Sus scrofa CNNM3, Metal transporter

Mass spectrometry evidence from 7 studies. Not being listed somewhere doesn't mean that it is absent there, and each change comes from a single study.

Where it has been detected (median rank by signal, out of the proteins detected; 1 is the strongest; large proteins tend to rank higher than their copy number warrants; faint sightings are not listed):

* right ventricle	rank 1600 of 5000 (1 study)
* left ventricle	rank 1800 of 5000 (1 study)
* left atrium	rank 1900 of 5200 (1 study)
* right atrium	rank 1900 of 5200 (1 study)
* anterior pituitary cells	rank 2500 of 6400 (1 study)
* pituitary gland	rank 3000 of 6400 (1 study)
* caudate nucleus	rank 2900 of 5100 (1 study)
* granulosa cells	rank 2800 of 4300 (1 study)
* pancreatic ductal organoids	rank 4500 of 8300 (1 study)
* pancreas	rank 4700 of 6900 (1 study)